dhrs11b.1 (Dehydrogenase/reductase SDR family member 11), Danio rerio [F1R5X7]

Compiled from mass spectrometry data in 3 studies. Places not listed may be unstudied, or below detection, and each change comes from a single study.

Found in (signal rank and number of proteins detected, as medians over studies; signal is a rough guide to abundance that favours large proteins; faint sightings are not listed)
- liver; #420 of 5200 (1 study)
- gastrointestinal tract; #1200 of 1700 (1 study)

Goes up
- zebrafish PAC2 embryonic cell line cultured cells | day 14 (stationary phase) vs day 8 (exponential phase) | 2.2× (n=4)
- zebrafish PAC2 embryonic cell line cultured cells | day 28 (late stationary phase) vs day 4 (early exponential phase) | 2.3× (n=3)
- zebrafish PAC2 embryonic cell line cultured cells | day 18 (early stationary phase) vs day 7 (mid-exponential phase) | 2.1× (n=3)